**NHS like 3 (Nhsl3), Rattus norvegicus [D3ZQK5]**

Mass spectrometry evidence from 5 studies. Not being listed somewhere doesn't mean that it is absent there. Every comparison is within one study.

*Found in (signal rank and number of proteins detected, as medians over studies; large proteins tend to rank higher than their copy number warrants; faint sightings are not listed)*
• submandibular gland; #1700 of 4700 (1 study)
• prostate; #2500 of 3900 (1 study)
• INS-1E cells; #6100 of 10000 (1 study)
• hippocampus; #5700 of 8500 (2 studies, 5400 to 5900)

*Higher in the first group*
• NHE6 knockout vs wild type — hippocampus of 8.5-month-old male rats — 1.4× (n=7)